glutamine--tRNA ligase (PF3D7_1331700) in Plasmodium falciparum [Q8IE10]

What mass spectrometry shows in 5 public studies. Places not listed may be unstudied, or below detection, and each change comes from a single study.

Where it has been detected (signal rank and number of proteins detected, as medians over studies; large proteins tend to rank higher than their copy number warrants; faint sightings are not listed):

• stage V gametocytes — rank 340 of 2300 (1 study)
• asexual blood stage (Plasmodium falciparum with Homo sapiens) — rank 550 of 5900 (1 study)
• cultured cells — rank 450 of 3800 (2 studies, 320 to 580)
• cultured cells (Plasmodium falciparum with Homo sapiens) — rank 700 of 2500 (1 study)
• gametocytes — rank 1100 of 4300 (1 study)